**LSM2 – U6 snRNA-associated Sm-like protein LSm2, Equus caballus**

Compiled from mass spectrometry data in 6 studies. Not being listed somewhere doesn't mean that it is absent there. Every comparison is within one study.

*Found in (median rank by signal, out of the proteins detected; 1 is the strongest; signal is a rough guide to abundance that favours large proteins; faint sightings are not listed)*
  endometrium; #1000 of 2000 (1 study)
  articular cartilage; #1400 of 3000 (1 study)
  left atrium; #1800 of 3800 (2 studies, 1400 to 2100)
  deep digital flexor tendon; #1800 of 3900 (1 study)
  right atrium; #1800 of 3900 (2 studies, 1300 to 2400)
  superficial digital flexor tendon; #2000 of 4600 (1 study)
  left ventricle; #1800 of 3600 (2 studies, 1300 to 2400)
  myofibroblasts; #1800 of 3200 (1 study)
  common digital extensor tendon; #2000 of 3800 (1 study)
  right ventricle; #2300 of 4600 (1 study)